**Sus scrofa Coiled-coil domain-containing protein 127 (CCDC127)**

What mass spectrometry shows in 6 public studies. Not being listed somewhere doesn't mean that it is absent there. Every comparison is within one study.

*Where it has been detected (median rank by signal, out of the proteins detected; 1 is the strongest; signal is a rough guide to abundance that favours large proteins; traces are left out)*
- anterior pituitary cells: no. 3000 of 6400 (1 study)
- endometrium: no. 3200 of 5100 (1 study)
- caudate nucleus: no. 3200 of 5100 (1 study)
- liver: no. 3700 of 5600 (1 study)
- pancreas: no. 4100 of 6500 (2 studies)